**Arabidopsis thaliana ABCF1 ABC transporter F family member 1 [Q9FJH6]**

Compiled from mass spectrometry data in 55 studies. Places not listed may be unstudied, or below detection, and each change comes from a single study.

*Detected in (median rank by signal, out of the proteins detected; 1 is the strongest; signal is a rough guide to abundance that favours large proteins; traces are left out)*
• mature pollen: rank 450 of 3700 (1 study)
• seed: rank 1100 of 7800 (1 study)
• root: rank 980 of 5700 (6 studies, 570 to 2000)
• cell suspension culture: rank 1100 of 4800 (1 study)
• rosette: rank 910 of 3100 (4 studies, 830 to 1200)
• leaf epidermis: rank 1100 of 3700 (1 study)
• whole plant: rank 1300 of 4600 (5 studies, 1100 to 2300)
• embryo: rank 860 of 1900 (1 study)
• leaf epidermis (Arabidopsis thaliana with Fusarium graminearum): rank 1200 of 3600 (1 study)
• shoot: rank 1300 of 4400 (5 studies, 680 to 2200)
• dry seed: rank 1200 of 2800 (1 study)
• cultured cells: rank 1600 of 5100 (2 studies)
• seedling: rank 1700 of 4300 (17 studies, middle half 910 to 2100)
• leaf: rank 1400 of 2900 (10 studies, middle half 1200 to 1700)

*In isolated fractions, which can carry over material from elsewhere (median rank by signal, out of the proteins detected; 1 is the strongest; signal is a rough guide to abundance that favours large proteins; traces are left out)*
• seed, polysomes: rank 680 of 5300 (1 study)
• inflorescence, nuclei-enriched extract: rank 660 of 3200 (1 study)
• cultured cells, clathrin-coated vesicles: rank 820 of 3400 (1 study)
• seed, monosomes: rank 1200 of 6300 (1 study)

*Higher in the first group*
• phosphate vs phosphate-starved, in Arabidopsis thaliana suspension cell cultures: 2.6× (n=4)
• phosphite vs phosphate-starved, in Arabidopsis thaliana suspension cell cultures: 2× (n=4)
• imbibed (48 h) vs freshly harvested seeds, polysomal fraction, in seeds of Arabidopsis thaliana accession Col-0: 3.2× (n=3)
• imbibed (48 h) vs after-ripened seeds, monosomal fraction, in seeds of Arabidopsis thaliana accession Cvi-0: 2.9× (n=3)
• 150 mM NaCl for 2 days vs untreated, in Col-0, in seedlings of Arabidopsis thaliana Col-0: 2.5× (n=3)
• lincomycin vs untreated, in gun1-102 mutant, in 6-day-old Arabidopsis thaliana gun1-102 mutant seedlings: 1.9× (n=3)

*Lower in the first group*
• Cvi-0 vs Col-0, imbibed seeds, monosomal fraction, in seeds of Arabidopsis thaliana accession Cvi-0 vs seeds of Arabidopsis thaliana accession Col-0: 2.2× (n=3)
• Cvi-0 vs Col-0, imbibed seeds, polysomal fraction, in seeds of Arabidopsis thaliana accession Cvi-0 vs seeds of Arabidopsis thaliana accession Col-0: 3× (n=3)
• carbon starvation vs control with carbon, in Arabidopsis thaliana Col-0 plants: 3.9× (n=4)
• nitrogen starvation vs control with nitrogen, in Arabidopsis thaliana Col-0 plants: 1.8× (n=4)
• carbon starvation vs control with carbon, in atg5 knockout, in Arabidopsis thaliana plants: 1.9× (n=4)
• nitrogen starvation vs control with nitrogen, in atg5 knockout, in Arabidopsis thaliana plants: 1.6× (n=4); this study has 4 more such comparisons

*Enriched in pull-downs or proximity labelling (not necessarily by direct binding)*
• GFP-AGO1 pull-down vs Col-0 (no GFP) control pull-down, both after 1 h at 37°C, in anti-GFP pull-downs from Arabidopsis thaliana seedlings: 8× (n=4)
• SWP73B-YFP pull-down vs YFP-only control, in anti-GFP pull-downs from three-week-old Arabidopsis thaliana plants: 8.8× (n=6)
• SWP73A-YFP pull-down vs YFP-only control, in anti-GFP pull-downs from three-week-old Arabidopsis thaliana plants: 8.1× (n=6)
• SWI3D-YFP pull-down vs YFP-only control, in anti-GFP pull-downs from three-week-old Arabidopsis thaliana plants: 3× (n=3)
• AP1 pull-down vs YFP alone, in GFP-trap pull-downs from nuclei of Arabidopsis thaliana shoot tissue: 2.6× (n=3)